# Saccharomyces cerevisiae MUB1 – MYND-type zinc finger protein MUB1

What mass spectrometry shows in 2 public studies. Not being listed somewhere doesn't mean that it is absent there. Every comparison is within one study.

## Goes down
- nitrogen limitation (C/N 30) vs carbon limitation [Saccharomyces cerevisiae chemostat cultures at dilution rate 0.2 per hour]: 1.4× (n=2)
- nitrogen limitation (C/N 50) vs carbon limitation [Saccharomyces cerevisiae chemostat cultures at dilution rate 0.2 per hour]: 1.7× (n=2)

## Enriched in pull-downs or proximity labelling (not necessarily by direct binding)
- GFP-Mrp17 pull-down vs GFP alone [anti-GFP pull-downs from Saccharomyces cerevisiae cells expressing GFP, induced with galactose for 5 h]: quantified only in GFP-Mrp17 (n=4)